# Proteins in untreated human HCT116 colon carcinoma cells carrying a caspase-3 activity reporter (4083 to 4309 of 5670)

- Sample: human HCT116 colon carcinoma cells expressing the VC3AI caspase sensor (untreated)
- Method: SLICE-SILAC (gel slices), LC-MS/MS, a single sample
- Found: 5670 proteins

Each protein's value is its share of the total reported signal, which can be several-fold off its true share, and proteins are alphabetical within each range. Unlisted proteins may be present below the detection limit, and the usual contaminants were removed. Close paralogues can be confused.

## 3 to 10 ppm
- AAMDC – Mth938 domain-containing protein [Q9H7C9]
- ABHD12 – Lysophosphatidylserine lipase ABHD12 [Q8N2K0]
- ACAD10 – Acyl-CoA dehydrogenase family member 10 [Q6JQN1]
- ACTR1B – Beta-centractin [P42025]
- ADO – 2-aminoethanethiol dioxygenase [Q96SZ5]
- AGAP2 – Arf-GAP with GTPase, ANK repeat and PH domain-containing protein 2 [Q99490]
- AGO1 – Protein argonaute-1 [Q9UL18]
- AIF1L – Allograft inflammatory factor 1-like [Q9BQI0]
- AKAP11 – A-kinase anchor protein 11 [Q9UKA4]
- AKT1S1 – Proline-rich AKT1 substrate 1 [Q96B36]
- ALDH1L1 – Cytosolic 10-formyltetrahydrofolate dehydrogenase [O75891]
- ALKBH4 – Alpha-ketoglutarate-dependent dioxygenase alkB homolog 4 [Q9NXW9]
- ANKZF1 – tRNA endonuclease ANKZF1 [Q9H8Y5]
- AP4E1 – AP-4 complex subunit epsilon-1 [Q9UPM8]
- APTX – Aprataxin [Q7Z2E3]
- ARHGAP35 – Rho GTPase-activating protein 35 [Q9NRY4]
- ARMH3 – Armadillo-like helical domain-containing protein 3 [Q5T2E6]
- ASAH1 – Acid ceramidase [Q13510]
- ATPAF1 – ATP synthase mitochondrial F1 complex assembly factor 1 [Q5TC12]
- AURKB – Aurora kinase B [Q96GD4]
- BET1 – BET1 homolog [O15155]
- BMI1 – Polycomb complex protein BMI-1 [P35226]
- BOLA3 – BolA-like protein 3 [Q53S33]
- BORCS7 – BLOC-1-related complex subunit 7 [Q96B45]
- BPHL – Serine hydrolase BPHL [Q86WA6]
- BUD13 – BUD13 homolog [Q9BRD0]
- C11orf54 – Ester hydrolase C11orf54 [Q9H0W9]
- CARMIL1 – F-actin-uncapping protein LRRC16A [Q5VZK9]
- CASP6 – Caspase-6 [P55212]
- CBR4 – 3-oxoacyl-[acyl-carrier-protein] reductase [Q8N4T8]
- CCDC97 – Coiled-coil domain-containing protein 97 [Q96F63]
- CDA – Cytidine deaminase [P32320]
- CETN3 – Centrin-3 [O15182]
- CHD8 – Chromodomain-helicase-DNA-binding protein 8 [Q9HCK8]
- CHID1 – Chitinase domain-containing protein 1 [Q9BWS9]
- CIAO2A – Cytosolic iron-sulfur assembly component 2A [Q9H5X1]
- CIAO3 – Cytosolic iron-sulfur assembly component 3 [Q9H6Q4]
- CINP – Cyclin-dependent kinase 2-interacting protein [Q9BW66]
- CLDND1 – Claudin domain-containing protein 1 [Q9NY35]
- CLK3 – Dual specificity protein kinase CLK3 [P49761]
- CLN5 – Bis(monoacylglycero)phosphate synthase CLN5 [O75503]
- COA4 – Cytochrome c oxidase assembly factor 4 homolog, mitochondrial [Q9NYJ1]
- COL6A1 – Collagen alpha-1(VI) chain [P12109]
- COL6A2 – Collagen alpha-2(VI) chain [P12110]
- COMMD4 – COMM domain-containing protein 4 [Q9H0A8]
- COQ7 – NADPH-dependent 3-demethoxyubiquinone 3-hydroxylase, mitochondrial [Q99807]
- CPSF4 – Cleavage and polyadenylation specificity factor subunit 4 [O95639]
- CRIPT – Cysteine-rich PDZ-binding protein [Q9P021]
- CXADR – Coxsackievirus and adenovirus receptor [P78310]
- CYB5R1 – NADH-cytochrome b5 reductase 1 [Q9UHQ9]
- CYP4X1 – Cytochrome P450 4X1 [Q8N118]
- DCBLD2 – Discoidin, CUB and LCCL domain-containing protein 2 [Q96PD2]
- DCTN5 – Dynactin subunit 5 [Q9BTE1]
- DCUN1D3 – DCN1-like protein 3 [Q8IWE4]
- DDHD1 – Phospholipase DDHD1 [Q8NEL9]
- DEF6 – Differentially expressed in FDCP 6 homolog [Q9H4E7]
- DENND10/DENND10P1 – DENN domain-containing protein 10 [Q8TCE6]
- DHRS7B – Dehydrogenase/reductase SDR family member 7B [Q6IAN0]
- DLGAP5 – Disks large-associated protein 5 [Q15398]
- DMAP1 – DNA methyltransferase 1-associated protein 1 [Q9NPF5]
- DNAJA4 – DnaJ homolog subfamily A member 4 [Q8WW22]
- DPH5 – Diphthine methyl ester synthase [Q9H2P9]
- DVL3 – Segment polarity protein dishevelled homolog DVL-3 [Q92997]
- EI24 – Etoposide-induced protein 2.4 homolog [O14681]
- EOGT – EGF domain-specific O-linked N-acetylglucosamine transferase [Q5NDL2]
- EPN3 – Epsin-3 [Q9H201]
- ESPN – Espin [B1AK53]
- ETNK1 – Ethanolamine kinase 1 [Q9HBU6]
- EXOC1 – Exocyst complex component 1 [Q9NV70]
- EZH2 – Histone-lysine N-methyltransferase EZH2 [Q15910]
- FAM107B – Protein FAM107B [Q9H098]
- FAM241B – Protein FAM241B [Q96D05]
- FAS – Tumor necrosis factor receptor superfamily member 6 [P25445]
- FASTKD1 – FAST kinase domain-containing protein 1, mitochondrial [Q53R41]
- FBXO7 – F-box only protein 7 [Q9Y3I1]
- FER – Tyrosine-protein kinase Fer [P16591]
- GALNT3 – Polypeptide N-acetylgalactosaminyltransferase 3 [Q14435]
- GCA – Grancalcin [P28676]
- GCDH – Glutaryl-CoA dehydrogenase, mitochondrial [Q92947]
- GEMIN7 – Gem-associated protein 7 [Q9H840]
- GGA2 – ADP-ribosylation factor-binding protein GGA2 [Q9UJY4]
- GGPS1 – Geranylgeranyl pyrophosphate synthase [O95749]
- GINS1 – DNA replication complex GINS protein PSF1 [Q14691]
- GINS2 – DNA replication complex GINS protein PSF2 [Q9Y248]
- GSTT2B/GSTT2 – Glutathione S-transferase theta-2B [P0CG30]
- GTF2H3 – General transcription factor IIH subunit 3 [Q13889]
- GTPBP10 – GTP-binding protein 10 [A4D1E9]
- HAUS4 – HAUS augmin-like complex subunit 4 [Q9H6D7]
- HDHD2 – Haloacid dehalogenase-like hydrolase domain-containing protein 2 [Q9H0R4]
- HIKESHI – Protein Hikeshi [Q53FT3]
- HINT3 – Adenosine 5'-monophosphoramidase HINT3 [Q9NQE9]
- HIRIP3 – HIRA-interacting protein 3 [Q9BW71]
- HMCES – Abasic site processing protein HMCES [Q96FZ2]
- HMG20A – High mobility group protein 20A [Q9NP66]
- HOMER1 – Homer protein homolog 1 [Q86YM7]
- IFT27 – Intraflagellar transport protein 27 homolog [Q9BW83]
- IGBP1 – Immunoglobulin-binding protein 1 [P78318]
- IKBKB – Inhibitor of nuclear factor kappa-B kinase subunit beta [O14920]
- INTS12 – Integrator complex subunit 12 [Q96CB8]
- INTS5 – Integrator complex subunit 5 [Q6P9B9]
- IPO13 – Importin-13 [O94829]
- IRF2BP2 – Interferon regulatory factor 2-binding protein 2 [Q7Z5L9]
- ISCA1 – Iron-sulfur cluster assembly 1 homolog, mitochondrial [Q9BUE6]
- ISOC2 – Isochorismatase domain-containing protein 2 [Q96AB3]
- ITSN2 – Intersectin-2 [Q9NZM3]
- JUNB – Transcription factor JunB [P17275]
- KANK2 – KN motif and ankyrin repeat domain-containing protein 2 [Q63ZY3]
- KIF3B – Kinesin-like protein KIF3B [O15066]
- KNOP1 – Lysine-rich nucleolar protein 1 [Q1ED39]
- LDLR – Low-density lipoprotein receptor [P01130]
- LNPK – Endoplasmic reticulum junction formation protein lunapark [Q9C0E8]
- LPCAT2 – Lysophosphatidylcholine acyltransferase 2 [Q7L5N7]
- LRRC1 – Leucine-rich repeat-containing protein 1 [Q9BTT6]
- MAPK8 – Mitogen-activated protein kinase 8 [P45983]
- MAST3 – Microtubule-associated serine/threonine-protein kinase 3 [O60307]
- MAX – Protein max [P61244]
- MOB2 – MOB kinase activator 2 [Q70IA6]
- MOCS2 – Molybdopterin synthase catalytic subunit [O96007]
- MORC3 – MORC family CW-type zinc finger protein 3 [Q14149]
- MRE11 – Double-strand break repair protein MRE11 [P49959]
- MTMR6 – Phosphatidylinositol-3,5-bisphosphate 3-phosphatase MTMR6 [Q9Y217]
- MYADM – Myeloid-associated differentiation marker [Q96S97]
- NAA38 – N-alpha-acetyltransferase 38, NatC auxiliary subunit [Q9BRA0]
- NBN – Nibrin [O60934]
- NCAPD3 – Condensin-2 complex subunit D3 [P42695]
- NDUFB7 – NADH dehydrogenase [ubiquinone] 1 beta subcomplex subunit 7 [P17568]
- NGRN – Neugrin [Q9NPE2]
- NHEJ1 – Non-homologous end-joining factor 1 [Q9H9Q4]
- NHSL3 – NHS-like protein 3 [Q9P206]
- NT5C – 5'(3')-deoxyribonucleotidase, cytosolic type [Q8TCD5]
- NVL – Nuclear valosin-containing protein-like [O15381]
- ORC6 – Origin recognition complex subunit 6 [Q9Y5N6]
- PDPK1/PDPK2P – 3-phosphoinositide-dependent protein kinase 1 [O15530]
- PET100 – Protein PET100 homolog, mitochondrial [P0DJ07]
- PHC2 – Polyhomeotic-like protein 2 [Q8IXK0]
- PHC3 – Polyhomeotic-like protein 3 [Q8NDX5]
- PLBD2 – Putative phospholipase B-like 2 [Q8NHP8]
- PLD2 – Phospholipase D2 [O14939]
- PLD3 – 5'-3' exonuclease PLD3 [Q8IV08]
- PLEKHF1 – Pleckstrin homology domain-containing family F member 1 [Q96S99]
- PLOD2 – Procollagen-lysine,2-oxoglutarate 5-dioxygenase 2 [O00469]
- POFUT1 – GDP-fucose protein O-fucosyltransferase 1 [Q9H488]
- POGLUT3 – Protein O-glucosyltransferase 3 [Q7Z4H8]
- POLB – DNA polymerase beta [P06746]
- POLE4 – DNA polymerase epsilon subunit 4 [Q9NR33]
- POLR1F – DNA-directed RNA polymerase I subunit RPA43 [Q3B726]
- PPIP5K2 – Inositol hexakisphosphate and diphosphoinositol-pentakisphosphate kinase 2 [O43314]
- PRC1 – Protein regulator of cytokinesis 1 [O43663]
- PRKAR2B – cAMP-dependent protein kinase type II-beta regulatory subunit [P31323]
- PSMB9 – Proteasome subunit beta type-9 [P28065]
- QRSL1 – Glutamyl-tRNA(Gln) amidotransferase subunit A, mitochondrial [Q9H0R6]
- RAB2B – Ras-related protein Rab-2B [Q8WUD1]
- RAB8B – Ras-related protein Rab-8B [Q92930]
- RABEPK – Rab9 effector protein with kelch motifs [Q7Z6M1]
- RAD17 – Cell cycle checkpoint protein RAD17 [O75943]
- RALGAPB – Ral GTPase-activating protein subunit beta [Q86X10]
- RBIS – Ribosomal biogenesis factor [Q8N0T1]
- RETREG3 – Reticulophagy regulator 3 [Q86VR2]
- RFX1 – MHC class II regulatory factor RFX1 [P22670]
- RHOB – Rho-related GTP-binding protein RhoB [P62745]
- RIPK2 – Receptor-interacting serine/threonine-protein kinase 2 [O43353]
- RNF123 – E3 ubiquitin-protein ligase RNF123 [Q5XPI4]
- RPA2 – Replication protein A 32 kDa subunit [P15927]
- RPS6KB1 – Ribosomal protein S6 kinase beta-1 [P23443]
- RWDD4 – RWD domain-containing protein 4 [Q6NW29]
- SCAF1 – Splicing factor, arginine/serine-rich 19 [Q9H7N4]
- SDF2 – Stromal cell-derived factor 2 [Q99470]
- SELENOO – Protein adenylyltransferase SelO, mitochondrial [Q9BVL4]
- SENP3 – Sentrin-specific protease 3 [Q9H4L4]
- SEPTIN6 – Septin-6 [Q14141]
- SETD2 – Histone-lysine N-methyltransferase SETD2 [Q9BYW2]
- SH2D3A – SH2 domain-containing protein 3A [Q9BRG2]
- SKIC2 – Superkiller complex protein 2 [Q15477]
- SLBP – Histone RNA hairpin-binding protein [Q14493]
- SLC30A1 – Proton-coupled zinc antiporter SLC30A1 [Q9Y6M5]
- SMC1B – Structural maintenance of chromosomes protein 1B [Q8NDV3]
- SNX18 – Sorting nexin-18 [Q96RF0]
- SPECC1 – Cytospin-B [Q5M775]
- SRFBP1 – Serum response factor-binding protein 1 [Q8NEF9]
- ST14 – Suppressor of tumorigenicity 14 protein [Q9Y5Y6]
- STBD1 – Starch-binding domain-containing protein 1 [O95210]
- STX4 – Syntaxin-4 [Q12846]
- STXBP4 – Syntaxin-binding protein 4 [Q6ZWJ1]
- SYNRG – Synergin gamma [Q9UMZ2]
- SYT11 – Synaptotagmin-11 [Q9BT88]
- TAF4 – Transcription initiation factor TFIID subunit 4 [O00268]
- TAF6 – Transcription initiation factor TFIID subunit 6 [P49848]
- TANK – TRAF family member-associated NF-kappa-B activator [Q92844]
- TBC1D2 – TBC1 domain family member 2A [Q9BYX2]
- TIMM29 – Mitochondrial import inner membrane translocase subunit Tim29 [Q9BSF4]
- TIMM8B – Mitochondrial import inner membrane translocase subunit Tim8 B [Q9Y5J9]
- TLE3/TLE2/TLE1/… – Transducin-like enhancer protein 3 [Q04726]
- TLK2 – Serine/threonine-protein kinase tousled-like 2 [Q86UE8]
- TM7SF2 – Delta(14)-sterol reductase TM7SF2 [O76062]
- TMED8 – Protein TMED8 [Q6PL24]
- TMEM201 – Transmembrane protein 201 [Q5SNT2]
- TMEM205 – Transmembrane protein 205 [Q6UW68]
- TMEM230 – Transmembrane protein 230 [Q96A57]
- TMUB1 – Transmembrane and ubiquitin-like domain-containing protein 1 [Q9BVT8]
- TNS4 – Tensin-4 [Q8IZW8]
- TNXB – Tenascin-X [P22105]
- TRABD – TraB domain-containing protein [Q9H4I3]
- TRAFD1 – TRAF-type zinc finger domain-containing protein 1 [O14545]
- TRAPPC11 – Trafficking protein particle complex subunit 11 [Q7Z392]
- TRAPPC9 – Trafficking protein particle complex subunit 9 [Q96Q05]
- TRIM21 – E3 ubiquitin-protein ligase TRIM21 [P19474]
- TRIM3 – Tripartite motif-containing protein 3 [O75382]
- TRIM65 – E3 ubiquitin-protein ligase TRIM65 [Q6PJ69]
- TRMU – Mitochondrial tRNA-specific 2-thiouridylase 1 [O75648]
- TRUB2 – Pseudouridylate synthase TRUB2, mitochondrial [O95900]
- TSR3 – 18S rRNA aminocarboxypropyltransferase [Q9UJK0]
- TTC38 – Tetratricopeptide repeat protein 38 [Q5R3I4]
- TTC5 – Tetratricopeptide repeat protein 5 [Q8N0Z6]
- TXNL4A – Thioredoxin-like protein 4A [P83876]
- TYW1B/TYW1 – S-adenosyl-L-methionine-dependent tRNA 4-demethylwyosine synthase TYW1B [Q6NUM6]
- UHRF2 – E3 ubiquitin-protein ligase UHRF2 [Q96PU4]
- UNK – RING finger protein unkempt homolog [Q9C0B0]
- UPF3B – Regulator of nonsense transcripts 3B [Q9BZI7]
- URGCP – Up-regulator of cell proliferation [Q8TCY9]
- USE1 – Vesicle transport protein USE1 [Q9NZ43]
- USP4 – Ubiquitin carboxyl-terminal hydrolase 4 [Q13107]
- VPS26B – Vacuolar protein sorting-associated protein 26B [Q4G0F5]
- WDR7 – WD repeat-containing protein 7 [Q9Y4E6]
- ZFAND5 – AN1-type zinc finger protein 5 [O76080]
- ZFAND6 – AN1-type zinc finger protein 6 [Q6FIF0]
- ZFC3H1 – Zinc finger C3H1 domain-containing protein [O60293]
- ZNF593 – Zinc finger protein 593 [O00488]